## Bordetella pertussis Uncharacterized protein (BP3511)

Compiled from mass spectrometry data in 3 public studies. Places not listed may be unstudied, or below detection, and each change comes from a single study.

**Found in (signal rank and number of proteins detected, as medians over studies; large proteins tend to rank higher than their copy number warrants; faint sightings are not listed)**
• cultured cells; #620 of 1500 (2 studies, 410 to 830)

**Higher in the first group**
• Bordetella pertussis Tohama I cultured in Steiner-Scholte medium; hfq deletion vs wild type, both in iron-replete medium: quantified only in hfq mutant iron-replete (n=4)
• Bordetella pertussis Tohama I bacterial cells grown in Stainer-Scholte medium; JN1 rplN 5'-UTR mutant vs wild type: 2.3-fold (n=3)

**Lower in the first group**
• Bordetella pertussis Tohama I cultured in Steiner-Scholte medium; hfq deletion vs wild type, both in iron-depleted medium: quantified only in WT iron-depleted (n=4)
• Bordetella pertussis Tohama I cultured in Steiner-Scholte medium; iron-depleted vs iron-replete medium, hfq mutant: quantified only in hfq mutant iron-replete (n=4)